DIE2, Dol-P-Glc:Glc(2)Man(9)GlcNAc(2)-PP-Dol alpha-1,2-glucosyltransferase in Saccharomyces cerevisiae

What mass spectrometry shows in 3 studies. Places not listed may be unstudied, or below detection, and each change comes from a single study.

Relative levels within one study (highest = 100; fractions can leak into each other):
* fractions of cultured cells: 6,000 g pellet 100, 3,000 g pellet 72, 1,000 g pellet 61, 12,000 g pellet 51, down to 24,000 g pellet 9

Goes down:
* Saccharomyces cerevisiae chemostat cultures at dilution rate 0.2 per hour | nitrogen limitation (C/N 50) vs carbon limitation | 1.3-fold (n=2)
* whole-cell homogenate of Saccharomyces cerevisiae (strain SSY122) cells grown in SCD medium | 2 ug/ml tunicamycin (3 h) vs untreated | quantified only in untreated (n=3)

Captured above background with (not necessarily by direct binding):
* anti-ALFA pull-downs from Saccharomyces cerevisiae cells | ALFA-tagged Lcb1 pull-down vs untagged control pull-down | 5.4-fold (n=3)
* anti-ALFA pull-downs from Saccharomyces cerevisiae cells | ALFA-tagged Lcb1 lacking transmembrane helix 1 pull-down vs untagged control pull-down | 2-fold (n=3)